== TG 18:1_18:1_23:0 ==

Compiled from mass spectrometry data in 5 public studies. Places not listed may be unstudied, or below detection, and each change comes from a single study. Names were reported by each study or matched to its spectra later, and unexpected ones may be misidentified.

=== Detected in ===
* liver (Mus musculus) — 2 studies
* skeletal muscle (Danio rerio) — 1 study
* bone (Homo sapiens) — 1 study
* blood plasma (Mus musculus) — 1 study
* liver tumor (Mus musculus) — 1 study

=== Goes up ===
* hepatocyte-specific Fitm2 knockout vs floxed control, in liver of chow-fed mice: 2.9-fold (n=5)